## Chlamydomonas reinhardtii CHLRE_03g146187v5 Probable N-acetyl-gamma-glutamyl-phosphate reductase, chloroplastic

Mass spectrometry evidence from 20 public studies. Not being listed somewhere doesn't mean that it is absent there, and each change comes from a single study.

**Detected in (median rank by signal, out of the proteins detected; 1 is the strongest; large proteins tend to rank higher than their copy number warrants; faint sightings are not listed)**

- cultured cells — no. 340 of 2600 (18 studies, middle half 290 to 400)

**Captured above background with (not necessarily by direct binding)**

- anti-HA pull-downs from Chlamydomonas reinhardtii cells | HA-tagged uS3 pull-down (chloramphenicol) vs wild-type untagged control pull-down | 11× (n=3)
- anti-HA pull-downs of plastid ribosomes (uL5c-HA) from Chlamydomonas reinhardtii CC-1690 cells vs anti-HA pull-downs from Chlamydomonas reinhardtii CC-1690 cells without HA-tagged protein | uL5c-HA pull-down vs untagged control, both at 25 °C | 7.8× (n=3)
- anti-HA pull-downs of plastid ribosomes (uL5c-HA) from Chlamydomonas reinhardtii CC-1690 cells vs anti-HA pull-downs from Chlamydomonas reinhardtii CC-1690 cells without HA-tagged protein | uL5c-HA pull-down vs untagged control, both after 15 min at 40 °C | 3.8× (n=3)